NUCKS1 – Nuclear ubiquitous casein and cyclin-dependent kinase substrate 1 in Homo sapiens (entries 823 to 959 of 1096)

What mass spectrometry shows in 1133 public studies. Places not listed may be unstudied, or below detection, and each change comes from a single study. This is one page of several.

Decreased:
* ATG12 knockout vs wild type — day-12 induced neurons derived from human H9 embryonic stem cells — 2× (n=3)
* day 7 of neuronal induction vs undifferentiated iPSCs — human iPSC-derived cells carrying doxycycline-inducible NGN2, cultured feeder-free — 1.7× (n=3)
* day 14 of neuronal induction vs undifferentiated iPSCs — human iPSC-derived cells carrying doxycycline-inducible NGN2, cultured feeder-free — 2.4× (n=3)
* aneurysm tissue without thrombus vs control aorta — infrarenal abdominal aorta tissue from human adults — 2.2× (n=5)
* 1000 nM PTN vs untreated — human iPSC-derived microglia-like cells — 1.6× (n=4)
* day 3 of neuronal differentiation vs undifferentiated iPSCs — human KOLF2.1J iPSCs differentiated into neurons in culture — 2.6× (n=5)
* day 7 of neuronal differentiation vs undifferentiated iPSCs — human KOLF2.1J iPSCs differentiated into neurons in culture — 2.3× (n=5)
* day 10 of neuronal differentiation vs undifferentiated iPSCs — human KOLF2.1J iPSCs differentiated into neurons in culture — 2.7× (n=5)
* day 14 of neuronal differentiation vs undifferentiated iPSCs — human KOLF2.1J iPSCs differentiated into neurons in culture — 5× (n=5); this study has 2 more such comparisons
* day 3 vs day 0 of doxycycline-induced NGN3 differentiation — human NGN3-inducible iPSC-derived neurons (NGN3m line) differentiated in culture — 2.4× (n=3)
* apical-out suspension culture vs Matrigel culture, both in differentiation medium for 6 days — human jejunal enteroids derived from adult stem cells — 2.5× (n=4)
* ATP6V1E1 knockdown vs non-targeting control — lysosomes isolated by Lyso-IP from human K562 CRISPRi cells (total lysosomal extract) — 1.8× (n=3)
* LNCaP prostate cancer cells vs benign RWPE-1 cells, both in MEM — human LNCaP prostate cancer cells vs human RWPE-1 benign prostate epithelial cells — 18× (n=3)
* M1 macrophages vs monocytes — monocyte-derived myeloid cells from healthy human blood donors vs monocytes from healthy human blood donors — 3× (n=3)
* M2 macrophages vs monocytes — monocyte-derived myeloid cells from healthy human blood donors vs monocytes from healthy human blood donors — 3.1× (n=3)
* FGF2 (24 h) vs control — human MCF-7 breast cancer cells — 1.6× (n=3)
* FGF4 (24 h) vs control — human MCF-7 breast cancer cells — 1.6× (n=3)
* co-culture with neural progenitor cells vs spheroids alone — human MCF-7 breast cancer cells FACS-sorted from 3D spheroids — 1.5× (n=4)
* palbociclib (7 days) vs DMSO, in serum-containing medium — human MDA-MB-231 breast cancer cells — 1.5× (n=2)
* palbociclib (7 days) vs DMSO, serum-free medium for the last 24 h — human MDA-MB-231 breast cancer cells — 1.4× (n=3)
* TR-57 (150 nM, 48 h) vs DMSO vehicle — human MDA-MB-231 triple-negative breast cancer cells — 1.8× (n=11)
* MDA-MB-231 triple-negative breast cancer cells vs non-tumorigenic MCF-10A cells — human MDA-MB-231 breast cancer cells vs human MCF-10A breast epithelial cells — 1.9× (n=9)
* doxycycline-induced EWSR1-FLI1 knockdown vs untreated — human MHH-ES-1 Ewing sarcoma cells with doxycycline-inducible EWSR1-FLI1 shRNA — 1.5× (n=3)
* 3D neurosphere culture vs 2D monolayer culture — iPSC-derived neural stem cells from human donors — 1.6× (n=5)
* 3 nM carfilzomib (16 h) vs DMSO — human OPM2 multiple myeloma cells — 1.5× (n=3)
* 500 nM brequinar (7 days) vs DMSO — human PaTu-8902 pancreatic cancer cells — 1.5× (n=3)
* 5 uM brequinar (7 days) vs DMSO — human PaTu-8902 pancreatic cancer cells — 1.9× (n=3)
* PC3 prostate cancer cells vs benign RWPE-1 cells, both in MEM — human PC3 prostate cancer cells vs human RWPE-1 benign prostate epithelial cells — 3.2× (n=3)
* hypoxia (1% O2, 24 h) vs normoxia (20% O2, 24 h) — primary proximal tubular epithelial cells cultured from human kidney — 1.4× (n=3)
* day 18 vs day 0 of neuronal induction, 3D culture — human ReNcell neural stem cells differentiated into neurons — 2.2× (n=2)
* 48 h after enzymatic dissociation vs undissociated monolayer — human induced pluripotent stem cell-derived retinal pigment epithelium monolayers — 1.4× (n=3)
* vemurafenib-resistant vs vemurafenib-sensitive parental cells — human RKO colon carcinoma cells — 1.6× (n=7)
* palbociclib alone (enlarged) vs palbociclib plus Torin1 for 6 days — human RPE1 cells arrested in G1 with palbociclib — 1.6× (n=3)
* enlarged cells vs contact-inhibited cells, both in palbociclib for 6 days — human RPE1 cells arrested in G1 with palbociclib — 1.6× (n=3)
* FT671 vs DMSO, undifferentiated — human SH-SY5Y neuroblastoma cells — 1.8× (n=3)
* retinoic acid in 10% FBS for 6 days vs undifferentiated — human SH-SY5Y neuroblastoma cells — 2.2× (n=3)
* 2 days after wounding vs 1 day after wounding — full-thickness skin biopsies from leg wounds of healthy older adults — 3.4× (n=14)
* 7 days after wounding vs 1 day after wounding — full-thickness skin biopsies from leg wounds of healthy older adults — 3.7× (n=14)
* periprosthetic joint infection vs non-infectious arthroplasty failure — sonicate fluid from arthroplasty components removed at revision surgery from people — 1.7× (n=24)
* day 90 vs day 60 — intact dorsal forebrain-enriched telencephalic organoids grown from human H9 embryonic stem cells — 1.4× (n=3)
* 20 nm ammonium gold nanoparticles (15 µg/mL, 24 h) vs untreated — undifferentiated human THP-1 monocytic cells — 1.9× (n=3)
* LPS (100 ng/ml, 24 h) vs untreated — human THP-1 monocytic cells — 4.1× (n=3)
* M1 polarisation (IFN-γ and LPS) vs unpolarised M0 — serum-free conditioned medium from PMA-differentiated human THP-1 macrophages — 2.1× (n=3)
* M1-like polarization (IFN-gamma + LPS) vs M0 macrophages — PMA-differentiated human THP-1 macrophages — 1.6× (n=3)
* squamous cell carcinoma vs basal cell carcinoma — tumour interstitial fluid from human skin tumour biopsies — 3.1× (n=7)
* temozolomide for 21 days vs untreated — human U251 glioblastoma cells under continuous temozolomide treatment — 2.4× (n=5)

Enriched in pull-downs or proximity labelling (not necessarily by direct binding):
* FLAG-AK2 pull-down vs empty vector pull-down, both SDA crosslinked in cells — anti-FLAG pull-downs from human 293 cells transfected with FLAG-AK2 vs anti-FLAG pull-downs from human 293 cells transfected with empty vector — 2.4× (n=3)
* TCL1A antibody pull-down vs IgG isotype control — immunoprecipitates from human chronic lymphocytic leukemia cells vs immunoprecipitates from human B-cell lysates — quantified only in CLL TCL1A IP (n=3)
* 10 µM EdU vs no EdU — EdU-labelled chromatin pull-downs from human cultured cells — quantified only in 10 µM EdU (n=3)
* 1 µM EdU vs no EdU — EdU-labelled chromatin pull-downs from human cultured cells — quantified only in 1 µM EdU (n=3)
* SpCas9-Flag pull-down vs negative control pull-down — anti-FLAG pull-downs from human DU145 cells — quantified only in SpCas9-Flag (n=3)
* ADAR1 p150 EAA mutant bait vs GFP control bait, no interferon — tagged-bait pull-downs from human Flp-In T-REx 293 cells — 2.7× (n=3)
* EYA4-APEX vs cytosolic APEX — APEX proximity-labelling streptavidin pull-downs from human HEK293 cells expressing mu-opioid receptor — 14× (n=3)
* TurboID-TTC5 pull-down vs untagged cells, both DMSO — streptavidin pull-downs of biotinylated proteins from human Flp-In T-REx HEK293 cells — 4.1× (n=2)
* BirA-RAD18 vs BirA control, both UV-exposed with biotin — streptavidin pull-downs from human HEK-293 cells expressing AP-ubiquitin and BirA constructs — 2.9× (n=3)
* hydroxylamine-treated (S-palmitoylated protein enrichment) vs no hydroxylamine control — acyl-biotin exchange streptavidin pull-downs from human HEK293 cells — quantified only in hydroxylamine (n=4)
* nucleosome pull-down vs empty beads — streptavidin-bead pull-downs from human HEK293T cell lysate — quantified only in nucleosome (n=3)
* chromatosome (unmodified H1.2) pull-down vs empty beads — streptavidin-bead pull-downs from human HEK293T cell lysate — quantified only in chromatosome unmodified (n=3)
* SAD P protein wild-type pull-down vs negative control pull-down — pull-downs from human HEK293T cells — 2.3× (n=3)
* SAD P protein S179P mutant pull-down vs negative control pull-down — pull-downs from human HEK293T cells — 2.3× (n=3)
* VPS72 antibody IP vs GFP antibody IP — native mononucleosome chromatin immunoprecipitates from human HEK293T cells — 9.5× (n=2)
* DDR1 pY484 phosphopeptide pull-down vs blocked beads — pull-downs from a mixed lysate of human Jurkat, MCF-7, MV4-11 and SK-N-BE2 cells — 2.7× (n=14, technical repeats)

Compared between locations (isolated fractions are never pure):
* anion exchange early peak vs protein extract — guanidine-HCl extracts of thoracic aortic aneurysm tissue from patients — 15× higher (n=3)
* anion exchange late peak vs early peak — guanidine-HCl extracts of thoracic aortic aneurysm tissue from patients — 110× lower (n=3)
* blood outgrowth endothelial cells vs umbilical vein endothelial cells, both untreated — Homo sapiens — 1.6× lower (n=3)
* CAF secretome vs colorectal cancer cell secretome — Homo sapiens culture medium — 1.5× lower (n=9)
* nucleus vs cytosol, resting cells — Homo sapiens CD4+ T cells — 3× lower (n=3)
* membrane/organelle fraction vs cytosol, resting cells — Homo sapiens CD4+ T cells — 1.8× lower (n=3)
* isolated cerebral vessels vs bulk cortical tissue — cortical brain tissue of healthy adult humans — 4.1× lower (n=4)
* nucleus vs cytoplasm in mock-infected cells — Homo sapiens cultured cells — 3.5× lower (n=4)
* fibroblastic foci vs IPF alveoli — laser-capture microdissected formalin-fixed lung tissue from humans — 2.3× higher (n=12)
* fibroblasts vs iPSCs — Homo sapiens — 1.3× lower (n=3)
* foreskin fibroblasts vs H9 embryonic stem cells — Homo sapiens — 1.7× lower (n=3)
* foreskin fibroblasts vs HS980 embryonic stem cells — Homo sapiens — 1.3× lower (n=3)
* nuclear vs cytoplasmic fraction, mock-infected — Homo sapiens foreskin fibroblasts — 3.3× lower (n=3)
* microsomes vs cell lysate — human HEK293T cells expressing cleavable epitope-tagged REEP5 — 1.3× lower (n=3)
* HT-29 cells vs iPSCs — Homo sapiens — 2.1× lower (n=3)
* Huh-7 Lunet hepatoma cells vs HEK293 cells — Homo sapiens — 2× lower (n=4)
* 100,000 g pellet vs 10,000 g pellet — extracellular vesicles from conditioned medium of human Jurkat cells — 2.8× lower (n=3)
* nucleus vs whole cell input — human neural stem cells — 4.6× higher (n=4)
* nucleus vs cytosol — human neural stem cells — 6.3× higher (n=4)
* hSYN1::dTomato+ neurons vs SOX2::EGFP+ progenitors at day 40 — Homo sapiens — 1.3× lower (n=3)
* ductal organoids vs exocrine tissue — Homo sapiens — 3.3× lower (n=2)
* islets vs exocrine tissue, non-pregnant — Homo sapiens — 1.7× higher (n=6)
* RKO cells vs iPSCs — Homo sapiens — 2× lower (n=3)
* SCC-25 cells vs HSC-6 cells — Homo sapiens — 1.6× higher (n=3)
* skull vs pelvis — Homo sapiens — 2.3× higher (n=15)

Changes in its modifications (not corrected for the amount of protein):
* K184 acetylation (Q9H1E3): MS-275 (3 µM, 6 h) vs untreated — human HAP1 cells — 1.6× higher (n=3)
* K184 acetylation (Q9H1E3): MS-275 (3 µM, 24 h) vs untreated — human HAP1 cells — 2.7× higher (n=3)
* K196 acetylation (Q9H1E3): MS-275 (3 µM, 6 h) vs untreated — human HAP1 cells — 1.4× higher (n=3)
* K196 acetylation (Q9H1E3): MS-275 (3 µM, 24 h) vs untreated — human HAP1 cells — 2.1× higher (n=3)
* K196 acetylation (Q9H1E3): KANSL2 knockout vs wild type — human JJN3 multiple myeloma cells — 1.3× higher (n=4)
* K201 acetylation (Q9H1E3): MS-275 (3 µM, 24 h) vs untreated — human HAP1 cells — 1.6× lower (n=3)
* K218 acetylation (Q9H1E3): MS-275 (3 µM, 24 h) vs untreated — human HAP1 cells — 1.5× lower (n=3)
* K35 acetylation (Q9H1E3): MS-275 (3 µM, 6 h) vs untreated — human HAP1 cells — 1.4× higher (n=3)
* K35 acetylation (Q9H1E3): MS-275 (3 µM, 24 h) vs untreated — human HAP1 cells — 2.1× higher (n=3)
* S113 phosphorylation (Q9H1E3): FGF7 (8 min) vs untreated — human BT20 breast cancer cells — 23× lower (n=2)
* S113 phosphorylation (Q9H1E3): 2 µM rosiglitazone vs solvent control — differentiated human SGBS adipocytes at day 12 — 18× higher (n=4)
* S113 phosphorylation (Q9H1E3): differentiated adipocytes (solvent) vs preadipocytes — differentiated human SGBS adipocytes at day 12 vs human SGBS preadipocytes — 8.1× lower (n=4)
* S113 phosphorylation (Q9H1E3): 4 days vs 0 min of differentiation — human pluripotent stem cells differentiating into cerebral organoids — 1.8× higher (n=4)
* S113 phosphorylation (Q9H1E3): 10 µM L41 (72 h) vs untreated — human U251 glioblastoma cells — 1.8× higher (n=4)
* S132 phosphorylation (Q9H1E3): MRTX1257 (24 h) vs DMSO — human MIA PaCa-2 pancreatic cancer cells — 2× higher (n=4)
* S132 phosphorylation (Q9H1E3): MRTX1257 (72 h) vs DMSO — human SW837 colorectal cancer cells — 2.4× higher (n=4)
* S14 phosphorylation (Q9H1E3): overnight delay vs direct processing, both snap-frozen — mononuclear cells from acute myeloid leukemia patient blood, snap-frozen — quantified only in overnight, snap-frozen (n=2)
* S14 phosphorylation (Q9H1E3): USP7 inhibitor (4 h) vs untreated — human retinal pigment epithelial cells — 1.7× higher (n=2)
* S14 phosphorylation (Q9H1E3): okadaic acid vs untreated — human retinal pigment epithelial cells — 2.2× higher (n=3)
* S144 phosphorylation (Q9H1E3): MRTX1257 (24 h) vs DMSO — human MIA PaCa-2 pancreatic cancer cells — 2.8× higher (n=4)
* S144 phosphorylation (Q9H1E3): 18 nM carfilzomib (24 h) vs DMSO — human MM.1S multiple myeloma cells — 19× higher (n=3)
* S144 phosphorylation (Q9H1E3): MRTX1257 (72 h) vs DMSO — human SW837 colorectal cancer cells — 2.3× higher (n=4)
* S181 phosphorylation (Q9H1E3): 10 uM doxorubicin for 60 min vs untreated, control siRNA — nuclear fraction of human A549 lung adenocarcinoma cells — 76× higher (n=2)
* S181 phosphorylation (Q9H1E3): orthochromatic stage vs polychromatophilic stage — FACS-sorted erythroid cells from in vitro differentiation of human CD34+ hematopoietic stem and progenitor cells — 5.6× lower (n=4)
* S181 phosphorylation (Q9H1E3): MRTX1257 (24 h) vs DMSO — human NCI-H358 lung cancer cells — 2.9× lower (n=4)
* S181 phosphorylation (Q9H1E3): Salmonella infection (30 min) vs uninfected — human HCT116 cells — 1.7× lower (n=3)
* S181 phosphorylation (Q9H1E3): monkeypox virus infection (12 h) vs mock — human foreskin fibroblast HFF-1 cells — 1.9× lower (n=5)
* S181 phosphorylation (Q9H1E3): monkeypox virus infection (24 h) vs mock — human foreskin fibroblast HFF-1 cells — 2.1× lower (n=5)
* S181 phosphorylation (Q9H1E3): cardiac progenitor cell EVs (30 min) vs PBS — human HMEC-1 microvascular endothelial cells — 1.7× higher (n=3)
* S181 phosphorylation (Q9H1E3): calcium ionophore-derived EVs (30 min) vs PBS — human HMEC-1 microvascular endothelial cells — 2.8× higher (n=3)
* S181 phosphorylation (Q9H1E3): activation for 6 h vs unstimulated — human Jurkat T cells — 1.5× lower (n=3)
* S181 phosphorylation (Q9H1E3): activation for 18 h vs unstimulated — human Jurkat T cells — 1.6× lower (n=3)
* S181 phosphorylation (Q9H1E3): overnight delay vs direct processing, both snap-frozen — mononuclear cells from acute myeloid leukemia patient blood, snap-frozen — 15× lower (n=2)
* S181 phosphorylation (Q9H1E3): ARS-1620 (24 h) vs DMSO — human MIA PaCa-2 pancreatic cancer cells grown in 3D ultra-low adherence culture — 3.1× lower (n=3)
* S181 phosphorylation (Q9H1E3): MRTX1257 (24 h) vs DMSO — human MIA PaCa-2 pancreatic cancer cells — 2.9× lower (n=4)
* S181 phosphorylation (Q9H1E3): vvDD-IL2 vaccinia virus infection vs mock — human PANC-1 pancreatic carcinoma cells — 1.4× lower (n=4)
* S181 phosphorylation (Q9H1E3): copanlisib plus subasumstat (24 h) vs vehicle control (24 h) — human pancreatic ductal adenocarcinoma cells — 1.7× lower (n=3)
* S181 phosphorylation (Q9H1E3): USP7 inhibitor (4 h) vs untreated — human retinal pigment epithelial cells — 1.5× lower (n=2)
* S181 phosphorylation (Q9H1E3): DYRK1B-SFB overexpression (doxycycline, 36 h) vs DYRK1B control line — human RPE1 epithelial cells — 3× lower (n=2)
* S181 phosphorylation (Q9H1E3): DYRK1A(WT)-SFB overexpression vs parental — human RPE-1 retinal pigment epithelial cells — 8.8× lower (n=4)
* S181 phosphorylation (Q9H1E3): kinase-dead DYRK1A(K188R)-SFB vs wild-type DYRK1A-SFB overexpression — human RPE-1 retinal pigment epithelial cells — 11× higher (n=4)
* S181 phosphorylation (Q9H1E3): differentiated adipocytes (solvent) vs preadipocytes — differentiated human SGBS adipocytes at day 12 vs human SGBS preadipocytes — 520× lower (n=4)
* S181 phosphorylation (Q9H1E3): 8 days vs 0 min of differentiation — human pluripotent stem cells differentiating into cerebral organoids — 1.4× lower (n=4)
* S181 phosphorylation (Q9H1E3): MRTX1257 (24 h) vs DMSO — human SW837 colorectal cancer cells — 1.5× lower (n=4)
* S181 phosphorylation (Q9H1E3): ionizing irradiation vs untreated, urea lysis — human U2OS osteosarcoma cells — 1.8× lower (n=3)
* S181 phosphorylation (Q9H1E3): ionizing irradiation vs untreated, RNA-Bee lysis — human U2OS osteosarcoma cells — 2.1× lower (n=3)
* S181 phosphorylation (Q9H1E3): 10 uM doxorubicin for 60 min vs untreated, control siRNA — nuclear fraction of human U2OS osteosarcoma cells — 60× higher (n=2)
* S181 phosphorylation (Q9H1E3): ETC-159 (56 h) vs vehicle — orthotopic xenograft tumours of human HPAF-II pancreatic cancer cells in NSG mice — 4.6× lower (n=5)
* S19 phosphorylation (Q9H1E3): 10 uM doxorubicin for 60 min vs untreated, control siRNA — nuclear fraction of human A549 lung adenocarcinoma cells — 27× higher (n=2)
* S19 phosphorylation (Q9H1E3): CRP-XL (10 µg/ml, 5 min) vs resting — washed blood platelets from healthy adult volunteers — 1.3× lower (n=5)